Title: P09987 (Histone H1), Gallus gallus

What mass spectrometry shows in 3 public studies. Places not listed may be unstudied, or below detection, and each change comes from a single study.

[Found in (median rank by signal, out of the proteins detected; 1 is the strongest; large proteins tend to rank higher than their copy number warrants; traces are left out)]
DT40 cells [#710 of 4100 (1 study)]
bursa of Fabricius (Gallus gallus with Reticuloendotheliosis virus) [#2900 of 5600 (1 study)]

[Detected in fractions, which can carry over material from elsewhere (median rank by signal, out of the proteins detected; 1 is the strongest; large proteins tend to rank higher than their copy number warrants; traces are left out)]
DT40 cells, chromatin [#430 of 4200 (1 study)]

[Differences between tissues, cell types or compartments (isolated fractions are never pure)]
Gallus gallus embryo cells | migrasomes (collagen) vs cell body | 3.7x higher (n=3)